## Ccnb2 (G2/mitotic-specific cyclin-B2) in Mus musculus [P30276]

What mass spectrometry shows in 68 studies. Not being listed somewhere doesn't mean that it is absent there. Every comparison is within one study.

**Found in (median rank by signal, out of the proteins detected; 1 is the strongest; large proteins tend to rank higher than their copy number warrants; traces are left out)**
- Pfa1 cells	rank 1900 of 4100 (1 study)
- B16-F10 cells	rank 2700 of 7400 (1 study)
- bone marrow inflammatory monocytes	rank 2600 of 6700 (1 study)
- E0771 cells	rank 2800 of 6000 (1 study)
- round spermatids	rank 3300 of 7000 (1 study)
- Ba/F3 cells	rank 3000 of 5700 (1 study)
- blood progenitor cells	rank 3700 of 8300 (1 study)
- lymph node T cells	rank 3400 of 7000 (1 study)
- fibroblasts	rank 3000 of 4800 (1 study)
- spleen	rank 3800 of 7800 (2 studies, 3200 to 4500)
- embryonic fibroblasts	rank 3700 of 7300 (4 studies, 3400 to 5000)
- Th2 cells	rank 3700 of 7200 (2 studies, 3400 to 4000)
- embryonic stem cells	rank 3200 of 5300 (14 studies, middle half 3100 to 3700)
- cytotoxic T cells	rank 3600 of 6000 (1 study)
- bone marrow	rank 4100 of 7600 (2 studies, 4100 to 4200)
- hematopoietic progenitor cells	rank 3900 of 6600 (1 study)
- pancreatic cancer organoids	rank 3500 of 5100 (1 study)
- γδT17 cells	rank 3800 of 6100 (1 study)
- gastruloids	rank 3600 of 5500 (1 study)
- T cells	rank 4200 of 6800 (2 studies, 4100 to 4300)
- MH22a cells	rank 4100 of 6300 (1 study)
- bone marrow-derived macrophages	rank 4600 of 7800 (1 study)
- BV-2 cells	rank 4100 of 6100 (2 studies, 3900 to 4200)
- CD8+ T cells	rank 4500 of 7300 (4 studies, 3900 to 5300)
- small cell lung cancer cells	rank 4000 of 5700 (1 study)
- ML-1 cells	rank 4600 of 7000 (1 study)
- MIN6 cells	rank 5100 of 8300 (1 study)
- spermatogonia	rank 5000 of 7300 (1 study)
- thymus	rank 5300 of 8000 (1 study)
- testis	rank 5600 of 8400 (1 study)
- hepatoma cells	rank 5800 of 8600 (1 study)

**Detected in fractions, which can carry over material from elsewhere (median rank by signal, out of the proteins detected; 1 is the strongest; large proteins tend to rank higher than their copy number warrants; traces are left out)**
- embryonic stem cells, nucleus	rank 2000 of 6700 (1 study)

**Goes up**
- anti-CD40 + IL-4 (40 h) vs naive, in B cells purified from lymph nodes of adult C57BL/6 mice: quantified only in CD40 + IL-4 (n=3)
- anti-IgM (40 h) vs naive, in B cells purified from lymph nodes of adult C57BL/6 mice: quantified only in IgM (n=3)
- anti-IgM + anti-CD40 (40 h) vs naive, in B cells purified from lymph nodes of adult C57BL/6 mice: quantified only in IgM + CD40 (n=3)
- anti-IgM + anti-CD40 + IL-4 (40 h) vs naive, in B cells purified from lymph nodes of adult C57BL/6 mice: quantified only in IgM + CD40 + IL-4 (n=3)
- anti-IgM + IL-4 (40 h) vs naive, in B cells purified from lymph nodes of adult C57BL/6 mice: quantified only in IgM + IL-4 (n=3)
- S phase vs late G1 phase, in activated OT-1 CD8 T cells expanded in culture from mouse lymph nodes, fixed and sorted by cell cycle phase: 2x (n=3)
- G2 and M phase vs late G1 phase, in activated OT-1 CD8 T cells expanded in culture from mouse lymph nodes, fixed and sorted by cell cycle phase: 2.6x (n=3)
- CD3/CD28 stimulation for 48 h vs not stimulated, Foxk1 knockout, in CD8+ T cells from wild-type mice: quantified only in KO 48 h (n=4)
- Clpp knockout vs control, both with non-targeting siRNA, in immortalized mouse embryonic fibroblasts: 1.5x (n=3)
- 24 h of epiblast-like cell induction vs untreated, in mouse embryonic stem cells (E14TG2a) differentiated towards epiblast-like cells: 3.4x (n=4)
- 72 h of epiblast-like cell induction vs untreated, in mouse embryonic stem cells (E14TG2a) differentiated towards epiblast-like cells: 2x (n=4)
- serum/LIF steady state vs 2iL ground state, in mouse E14Tg2a embryonic stem cells: quantified only in SL steady state (n=3)
- postnatal day 15 vs day 10, in oocytes isolated from mouse ovaries: 2.6x (n=6)
- zygotene vs leptotene spermatocytes, in sorted male germ cells from mouse testis: 3.7x (n=3)
- hypoxia vs normoxia, wild type, in murine T cells: 1.5x (n=4)

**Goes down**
- TLR9 ligand added vs none, in wild-type B cells stimulated with anti-IgM and anti-CD40, in splenic CD23+ B cells from mice, purified and stimulated in vitro: 1.3x (n=4)
- TLR9 ligand added vs none, in Rock1 knockout B cells stimulated with anti-IgM and anti-CD40, in splenic CD23+ B cells from mice, purified and stimulated in vitro: 1.4x (n=4)
- quizartinib (24 h) vs untreated, in mouse Ba/F3 cells expressing FLT3-ITD with the insertion in the juxtamembrane domain: 2.8x (n=4)
- quizartinib (24 h) vs untreated, in mouse Ba/F3 cells expressing FLT3-ITD with the insertion in the tyrosine kinase domain: 2.1x (n=4)
- midostaurin (100 nM, 24 h) vs untreated, in subcellular fractions of mouse Ba/F3 cells expressing FLT3-ITD in the juxtamembrane domain: 2.1x (n=3)
- CD3/CD28 activation for 24 h vs non-stimulated, empty vector, in primary CD4+ T cells from mice transduced with an empty vector: 1.6x (n=4)
- CD3/CD28 activation for 48 h vs non-stimulated, empty vector, in primary CD4+ T cells from mice transduced with an empty vector: 1.5x (n=4)
- cycloheximide (12 h) vs untreated (12 h), in cultured early preimplantation embryos of mice: quantified only in Control 12 h (n=2)
- 200 nM halofuginone (5 h) vs untreated, in eIF2α S/S cells, in mouse embryonic fibroblasts with wild-type eIF2α (S/S): 1.5x (n=2)
- 200 nM halofuginone (5 h) vs untreated, in eIF2α A/A cells, in mouse embryonic fibroblasts with non-phosphorylatable eIF2α (S51A, A/A): 1.4x (n=2)
- Ctu1 knockout vs control, both with 50 nM rapamycin, in mouse EPP2 pancreatic cancer cells with doxycycline-induced Cas9: 1.6x (n=5)
- Elp3 knockout vs control, both with 50 nM rapamycin, in mouse EPP2 pancreatic cancer cells with doxycycline-induced Cas9: 1.7x (n=5)
- 50 nM rapamycin (40 h) vs DMSO in Ctu1 knockout cells, in mouse EPP2 pancreatic cancer cells with doxycycline-induced Cas9: 1.9x (n=5)
- 50 nM rapamycin (40 h) vs DMSO in Elp3 knockout cells, in mouse EPP2 pancreatic cancer cells with doxycycline-induced Cas9: 1.7x (n=5)
- 72 h vs 0 h, in mouse embryonic stem cell-derived gastruloids: 1.7x (n=3)
- 120 h vs 0 h, in mouse embryonic stem cell-derived gastruloids: 1.5x (n=3)
- CpG vs mock, in MutuDC dendritic cell line from mouse: quantified only in mock (n=3)
- round spermatids vs late diplotene spermatocytes, in sorted male germ cells from mouse testis: 2.7x (n=3)

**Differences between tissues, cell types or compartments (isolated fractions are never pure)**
- exosomes vs parental cell lysate, in Mus musculus T-cell blasts: 9x higher (n=3)

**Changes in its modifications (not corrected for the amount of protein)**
- S397 phosphorylation (P30276): ruxolitinib and EPO vs EPO alone, wild-type JAK2, in mouse Ba/F3 pro-B cells expressing JAK2: 1.5x lower (n=4)
- S397 phosphorylation (P30276): MEK inhibitor vs DMSO, in mouse Ba/F3 pro-B cells expressing JAK2 V617F: quantified only in MEK inhibitor (n=4)
- S397 phosphorylation (P30276): Ybx1 shRNA knockdown vs non-targeting shRNA, in mouse Ba/F3 pro-B cells expressing JAK2 V617F: 1.7x higher (n=4)
- S397 phosphorylation (P30276): etoposide (0.5 µM, 4 h) vs untreated, in mouse embryonic stem cells grown in SILAC medium: 1.6x lower (n=2)